# Protein Z-dependent protease inhibitor (Serpina10) in Mus musculus

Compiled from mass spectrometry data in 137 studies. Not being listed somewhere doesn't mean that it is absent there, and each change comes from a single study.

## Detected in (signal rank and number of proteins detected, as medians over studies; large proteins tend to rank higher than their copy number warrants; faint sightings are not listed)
  synovial fluid — rank 89 of 2000 (1 study)
  ascites — rank 120 of 1500 (2 studies, 110 to 130)
  blood plasma — rank 110 of 440 (19 studies, middle half 94 to 160)
  blood serum — rank 100 of 350 (7 studies, 60 to 160)
  blood plasma (Mus musculus with Candida albicans) — rank 140 of 450 (1 study)
  efferent mesenteric lymph — rank 130 of 350 (1 study)
  afferent mesenteric lymph — rank 150 of 330 (1 study)
  feces (microbial community with Mus musculus) — rank 310 of 750 (1 study)
  bronchoalveolar lavage fluid — rank 530 of 1900 (2 studies, 230 to 820)
  cerebrospinal fluid — rank 540 of 1900 (4 studies, 440 to 650)
  calvaria — rank 990 of 4600 (1 study)
  subcutaneous adipose tissue — rank 1700 of 6200 (2 studies, 1400 to 2000)
  urine — rank 960 of 2000 (1 study)
  visceral adipose tissue — rank 1800 of 6300 (2 studies, 1200 to 2400)
  heart infarct border zone — rank 1300 of 2900 (1 study)
  subcutaneous white adipose tissue — rank 1900 of 6100 (3 studies, 1800 to 2200)
  sciatic nerve — rank 2200 of 7000 (3 studies, 820 to 3000)
  epididymal white adipose tissue — rank 2100 of 6200 (3 studies, 1800 to 2600)
  gonadal adipose tissue — rank 2200 of 6400 (1 study)
  adipose tissue — rank 2400 of 6500 (1 study)
  pancreatic islets — rank 2800 of 8400 (3 studies, 1800 to 4100)
  heart — rank 2200 of 4400 (10 studies, middle half 1900 to 2700)
  testis — rank 3100 of 7900 (2 studies, 2800 to 3400)
  right atrium — rank 2600 of 5500 (1 study)
  saliva — rank 1900 of 2700 (1 study)
  kidney — rank 2800 of 5900 (5 studies, 2700 to 5500)
  lung tumor — rank 2500 of 4400 (1 study)
  left atrium — rank 2800 of 5500 (1 study)
  muscle — rank 2300 of 3500 (1 study)
  heart left ventricle — rank 2800 of 5100 (2 studies, 2600 to 3100)
  liver — rank 3100 of 6000 (37 studies, middle half 2400 to 3800)
  lung — rank 3300 of 6600 (8 studies, middle half 2600 to 3800)
  neuroblastoma tumor — rank 3800 of 8200 (2 studies, 3300 to 4200)
  brown adipose tissue — rank 3300 of 6000 (4 studies, 1400 to 4200)
  pelvis — rank 3400 of 6100 (1 study)
  left ventricle — rank 3200 of 5100 (2 studies, 3000 to 3400)
  paw skin — rank 3800 of 6900 (2 studies, 2600 to 5100)
  pancreas — rank 4200 of 7900 (1 study)
  colon — rank 4300 of 8200 (2 studies, 2600 to 5900)
  soleus muscle — rank 3300 of 4800 (1 study)
  forearm bone — rank 3900 of 6400 (1 study)
  right ventricle — rank 3500 of 5100 (1 study)
  spleen — rank 4200 of 6600 (3 studies, 4200 to 5300)
  hepatocytes — rank 4700 of 7100 (2 studies, 4300 to 5200)
  cerebral cortex — rank 4700 of 6800 (1 study)
  bone marrow — rank 5000 of 7600 (2 studies, 3900 to 6100)
  dorsal root ganglion — rank 5500 of 8800 (2 studies, 4300 to 6700)
  Hepa 1-6 cells — rank 5300 of 7800 (1 study)
  thoracic aorta — rank 5400 of 7900 (1 study)
  brain — rank 7400 of 11000 (1 study)

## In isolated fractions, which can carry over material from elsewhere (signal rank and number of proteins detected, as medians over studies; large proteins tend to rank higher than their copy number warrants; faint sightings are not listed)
  blood serum, VLDL — rank 40 of 960 (1 study)
  blood serum, glycoprotein enrichment — rank 45 of 600 (1 study)
  blood plasma, depleted of abundant proteins — rank 26 of 180 (1 study)
  blood serum, depleted of abundant proteins — rank 71 of 740 (3 studies, 71 to 180)
  blood serum, HDL — rank 86 of 610 (1 study)
  primary hepatocytes, culture medium — rank 390 of 2900 (1 study)
  reprogrammed hepatocytes, culture medium — rank 340 of 1700 (1 study)

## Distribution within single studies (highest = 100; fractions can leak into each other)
  liver 100, kidney 69, brain 30
  subcutaneous white adipose tissue 100, liver 100, gonadal adipose tissue 76, heart 69, down to large intestine 11
  sciatic nerve 100, paw skin 20, dorsal root ganglion 9

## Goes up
  activated vs naive, in primary B cells from mouse lymph nodes: quantified only in Activated control (n=3)
  Candida albicans infection vs naive, in wild-type mice, in blood plasma of C57BL/6J wild-type mice: 4.1x (n=6)
  Candida albicans infection vs naive, in TCRα-deficient mice, in blood plasma of TCRα-deficient mice: 5.2x (n=6)
  yeast infection (72 h) vs naive, in wild-type mice, in blood plasma of 8-week-old C57BL/6J wild-type mice: 4.1x (n=6)
  yeast infection (72 h) vs naive, in TCRα-knockout mice, in blood plasma of 8-week-old TCRα-knockout mice: 5.2x (n=6)
  5 days after Trypanosoma brucei brucei infection vs before infection, in haptoglobin-knockout mice, in blood plasma of haptoglobin-knockout mice: 1.8x (n=4)
  adenine-induced chronic kidney disease vs control diet, both vehicle-treated, in tibial bone marrow of adult male C57BL/6JCrl mice: 1.9x (n=5)
  LPS (48 h) vs unchallenged, wild type mice, in bronchoalveolar lavage fluid of mice: 1.4x
  LPS (48 h) vs unchallenged, mannose receptor knockout mice, in bronchoalveolar lavage fluid of mice: 1.8x
  high-fat diet-induced obesity vs chow-fed control, in inguinal white adipose tissue of adult male C57BL/6J mice: 1.5x (n=5)
  unilateral ureteral obstruction vs sham operation, in kidney of adult mice: 27x (n=5)
  sepsis-associated acute kidney injury vs sepsis without kidney injury, both 24 h after LPS, in kidney of adult male C57BL/6 mice: 3.7x (n=6)
  ischemia-reperfusion injury vs sham, both on control diet, in kidney of male mice: 2.1x (n=3)
  ischemia-reperfusion injury vs sham, both on methionine-deprived diet, in kidney of male mice: 1.9x (n=3)
  DEN-induced tumor vs saline-treated liver, in mitochondria isolated from liver of adult C3H/HeJ mice: 1.8x (n=8)
  DEN-induced tumor vs nontumor tissue of DEN-treated mice, in mitochondria isolated from liver of adult C3H/HeJ mice: 1.8x (n=9)
  CDAHFD vs regular chow, in liver of mice: 1.9x (n=6)
  hepatocyte Tsc1 knockout with RagA GTP vs wild type, in livers of adult female mice after 24 h fasting: 1.5x (n=4)
  advanced NASH (fibrotic) vs normal, in liver of mice: 1.7x (n=8)
  hepatocyte-specific Atg7 knockout vs control, in cytoplasmic fraction of livers from 3-month-old C57BL/6 mice: 4.5x
  hepatocyte Atg7 knockout with p62 S351A vs control, in cytoplasmic fraction of livers from 3-month-old C57BL/6 mice: 6.4x
  C26 tumour-bearing cachexia vs PBS control, both vehicle-treated, in liver of adult male CD2F1 mice: 4x (n=4)
  bleomycin (21 days) vs PBS, in wild type, in lung of adult C57BL/6J mice: 1.3x (n=3)
  cerulein-induced acute pancreatitis vs sham, in pancreas of mice: 3.8x (n=6)
  Pkp2 conditional knockout vs control, in right ventricle of mice: 1.4x (n=5)
  corneal abrasion (18 h) vs basal, in Pax6+/- mutant mice, in tears of adult female mice: quantified only in Female mutant abraded (n=5)
  NHWD870 (4 mg/kg, 3 weeks) vs untreated, in testis of six-week-old male C57 mice: 2.6x (n=3)

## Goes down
  4 weeks high-fat diet then 4 weeks chow vs 8 weeks regular chow, in epididymal visceral white adipose tissue of mice: 2.7x (n=5)
  6-AN/Cys@ZIF-8 (24 h) vs untreated, in mouse Hepa1-6 hepatoma cells: 4.8x (n=4)
  NPLC0393 vs no NPLC0393, both with CCl4, in liver of male C57BL/6 mice: 1.3x (n=3)
  Ndufs4 knockout vs non-targeting control, in allograft tumors of mouse melanoma cells grown in C57BL/6 mice: 2.3x (n=4)

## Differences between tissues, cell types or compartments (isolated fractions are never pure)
  kidney vs brain, in Mus musculus: 2.3x higher (n=2)
  liver vs brain, in Mus musculus: 3.3x higher (n=2)
  right atrium vs right ventricle, in heart tissue of mice: 2.6x higher (n=3)